Title: Saccharomyces cerevisiae Large ribosomal subunit protein uL6A (RPL9A)

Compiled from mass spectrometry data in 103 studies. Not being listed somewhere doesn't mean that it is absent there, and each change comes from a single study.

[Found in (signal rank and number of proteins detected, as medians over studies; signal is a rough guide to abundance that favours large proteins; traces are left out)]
- meiotic cells	no. 130 of 2600 (1 study)
- cultured cells	no. 160 of 2800 (83 studies, middle half 94 to 500)
- colonies	no. 320 of 2500 (1 study)

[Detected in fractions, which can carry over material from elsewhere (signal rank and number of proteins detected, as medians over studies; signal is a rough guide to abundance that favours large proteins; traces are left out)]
- cultured cells, 24,000 g pellet	no. 25 of 3400 (1 study)
- cultured cells, 78,000 g pellet	no. 27 of 2800 (1 study)
- cultured cells, 12,000 g pellet	no. 36 of 3600 (1 study)
- cultured cells, 6,000 g pellet	no. 46 of 4000 (1 study)
- cultured cells, insoluble fraction	no. 42 of 3000 (2 studies, 17 to 67)
- cultured cells, ribosomes	no. 34 of 1900 (1 study)
- cultured cells, 1,000 g pellet	no. 59 of 3900 (1 study)
- cultured cells, cytosol	no. 49 of 2600 (1 study)
- cultured cells, chromatin	no. 86 of 4300 (2 studies, 30 to 140)
- cultured cells, 3,000 g pellet	no. 83 of 3900 (1 study)
- cultured cells, size-exclusion fraction 5 (high molecular weight)	no. 44 of 610 (1 study)
- cultured cells, size-exclusion fraction 6 (high molecular weight)	no. 45 of 580 (1 study)
- cultured cells, soluble fraction	no. 100 of 2200 (4 studies, 43 to 130)
- cultured cells, heavy polysome fraction F5	no. 59 of 680 (1 study)
- cultured cells, polysome fraction F2 (disomes)	no. 70 of 920 (1 study)
- cultured cells, polysome fraction F3	no. 68 of 840 (1 study)
- cultured cells, monosome fraction F1	no. 77 of 1000 (1 study)
- cultured cells, polysome fraction F4	no. 70 of 810 (1 study)
- cultured cells, pellet fraction (high molecular weight complexes)	no. 76 of 830 (1 study)
- cultured cells, nucleus	no. 180 of 3400 (2 studies, 150 to 200)
- cultured cells, vacuoles	no. 190 of 2000 (2 studies, 170 to 220)
- cultured cells, mitochondria	no. 520 of 3500 (2 studies, 240 to 810)
- cultured cells, vacuolar membrane	no. 550 of 2600 (1 study)
- cultured cells, crude membranes	no. 940 of 3500 (1 study)

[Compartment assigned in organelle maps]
- ribosome	yeast cells

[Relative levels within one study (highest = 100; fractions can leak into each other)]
- fractions of cultured cells: crude membranes 100, whole 41, carbonate-washed membranes 19, ER membranes, Rtn1 immunoisolation 3
- fractions of cultured cells: 100 kDa filter retentate 100, 50 kDa filter retentate 5
- fractions of cultured cells: 78,000 g pellet 100, 24,000 g pellet 41, cytosol 30, 12,000 g pellet 23, down to 6,000 g pellet 17

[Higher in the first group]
- nitrogen limitation (C/N 50) vs carbon limitation [Saccharomyces cerevisiae chemostat cultures at dilution rate 0.2 per hour]: 7.7-fold (n=2)
- 0.45 mM H2O2 (15 min) vs untreated, monosome fraction [sucrose gradient fractions of formaldehyde-crosslinked cytoplasmic extracts from Saccharomyces cerevisiae BY4741 cells]: 4.5-fold (n=4)
- 10 mM 3-AT (15 min) vs untreated, monosome fraction [sucrose gradient fractions of formaldehyde-crosslinked cytoplasmic extracts from Saccharomyces cerevisiae BY4741 cells]: 6.4-fold (n=4)
- 2 h recovery vs YPE growth, wild type [Saccharomyces cerevisiae cells]: 1.6-fold (n=3)
- PAN3 deletion vs wild type [Saccharomyces cerevisiae cells]: 1.6-fold (n=4)

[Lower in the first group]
- tunicamycin (4 h) vs untreated [wild-type Saccharomyces cerevisiae cells grown in SCD medium]: 1.8-fold (n=4)
- tunicamycin (4 h) vs untreated, in rpn4 deletion cells [wild-type Saccharomyces cerevisiae cells grown in SCD medium]: 1.6-fold (n=4)
- 37 °C for 30 min then recovery at 25 °C vs 25 °C [soluble fraction of Saccharomyces cerevisiae cultures]: 1.8-fold (n=3)
- 42 °C for 30 min then recovery at 25 °C vs 25 °C [soluble fraction of Saccharomyces cerevisiae cultures]: 1.8-fold (n=3)
- 42 °C for 60 min vs 25 °C, Hsf1-depleted Msn2/4-deleted cells [Saccharomyces cerevisiae cells]: 1.7-fold (n=3)
- 10 h vs 0 h in sporulation medium [diploid SK1 budding yeast cells]: 1.6-fold (n=3)
- spe1 deletion vs wild type, both under 6 h nitrogen starvation [Saccharomyces cerevisiae BY4741 yeast cells]: 1.9-fold (n=4)
- 41°C for 4 h vs 25°C, in wild-type [Saccharomyces cerevisiae BY4741 cells grown in YPD]: 1.9-fold (n=3)
- 8 mM DTT (2 h) vs untreated [whole-cell homogenate of Saccharomyces cerevisiae (strain SSY122) cells grown in SCD medium]: 1.9-fold (n=3)
- 2 ug/ml tunicamycin (3 h) vs untreated [whole-cell homogenate of Saccharomyces cerevisiae (strain SSY122) cells grown in SCD medium]: 1.6-fold (n=3)
- ethanol vs glucose as carbon source, wild type [Saccharomyces cerevisiae cells]: 2.8-fold (n=4)

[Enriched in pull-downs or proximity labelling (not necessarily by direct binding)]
- Myc-tagged wild-type Stm1 pull-down vs control pull-down [anti-Myc pull-downs from Saccharomyces cerevisiae cells]: 3.6-fold (n=3)
- Myc-tagged N-terminal deletion Stm1 pull-down vs control pull-down [anti-Myc pull-downs from Saccharomyces cerevisiae cells]: 3-fold (n=3)
- Stm1 pull-down vs GFP control pull-down [anti-c-Myc pull-downs from Saccharomyces cerevisiae cells treated with cycloheximide]: 22-fold (n=3)
- Stm1 deltaIDR pull-down vs GFP control pull-down [anti-c-Myc pull-downs from Saccharomyces cerevisiae cells treated with cycloheximide]: 17-fold (n=3)
- Prp43-TAP pull-down vs untagged control pull-down [TAP pull-downs from Saccharomyces cerevisiae BY4741 cells grown in YPD]: 7.4-fold (n=4)

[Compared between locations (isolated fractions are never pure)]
- pellet vs supernatant fraction, unstressed [high-speed sedimentation fractions of cross-linked lysate of Saccharomyces cerevisiae cells expressing Myc-tagged Tpk3]: 1.8-fold lower (n=3)